## BZIP18 bZIP transcription factor 18, Arabidopsis thaliana

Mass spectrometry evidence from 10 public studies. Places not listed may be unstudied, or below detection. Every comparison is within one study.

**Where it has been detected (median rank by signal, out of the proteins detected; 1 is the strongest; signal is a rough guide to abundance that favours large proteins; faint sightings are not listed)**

  seedling	rank 4100 of 6100 (3 studies, 2500 to 4600)
  root	rank 5000 of 7600 (3 studies, 570 to 5300)
  whole plant	rank 6000 of 10000 (1 study)

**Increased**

  nitrogen starvation vs control with nitrogen, in atg5 knockout, in Arabidopsis thaliana plants: 2.3x (n=4)

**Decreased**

  carbon starvation vs control with carbon, in Arabidopsis thaliana Col-0 plants: quantified only in control (n=4)
  carbon starvation vs control with carbon, in atg5 knockout, in Arabidopsis thaliana plants: 3.2x (n=4)
  carbon starvation vs control with carbon, in atg7 knockout, in Arabidopsis thaliana plants: 3x (n=4)

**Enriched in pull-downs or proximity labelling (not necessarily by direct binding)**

  ACINUS-VENUS-TurboID pull-down vs YFP-TurboID control pull-down, in anti-GFP pull-downs from nucleus-enriched extracts of 10-day-old Arabidopsis thaliana seedlings: quantified only in ACINUS bait (n=3)
  CHR4 pull-down vs YFP alone, in GFP-trap pull-downs from nuclei of Arabidopsis thaliana shoot tissue: 3x (n=3)